Transmembrane protease, serine 12 (Tmprss12), Rattus norvegicus [F1M348]

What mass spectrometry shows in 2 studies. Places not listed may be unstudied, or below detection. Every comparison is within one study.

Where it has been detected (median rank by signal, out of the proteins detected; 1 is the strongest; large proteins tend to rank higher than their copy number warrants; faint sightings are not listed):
- spermatocytes	#1600 of 4300 (1 study)
- testis	#2100 of 5600 (1 study)
- spermatids	#2200 of 4200 (1 study)

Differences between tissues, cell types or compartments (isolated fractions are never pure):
- Rattus norvegicus; testis vs kidney: quantified only in testis (n=4)